# Tb927.9.6560 (NAK family pseudokinase, putative), Trypanosoma brucei

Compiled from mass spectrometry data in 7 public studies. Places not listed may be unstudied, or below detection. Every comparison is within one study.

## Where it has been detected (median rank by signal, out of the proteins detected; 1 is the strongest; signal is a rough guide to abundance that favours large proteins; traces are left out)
* bloodstream form	rank 320 of 3900 (1 study)
* cultured cells	rank 830 of 3700 (4 studies, 280 to 1500)

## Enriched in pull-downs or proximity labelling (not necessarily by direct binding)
* streptavidin pull-downs of biotinylated proteins from Trypanosoma brucei bloodstream-form cells | PABP1-TurboID pull-down vs untagged wild-type control | quantified only in PABP1 bait (n=3)
* streptavidin pull-downs from Trypanosoma brucei bloodstream forms | CARP3-BirA* proximity labelling vs control | 2.5-fold (n=3)
* streptavidin pull-downs from procyclic Trypanosoma brucei cells | ALPH1-TurboID (endogenous) vs parental cells without TurboID | quantified only in ALPH1 endogenous (n=2)
* streptavidin pull-downs from procyclic Trypanosoma brucei cells | CMGC kinase-TurboID vs parental cells without TurboID | quantified only in CMGC kinase bait (n=3)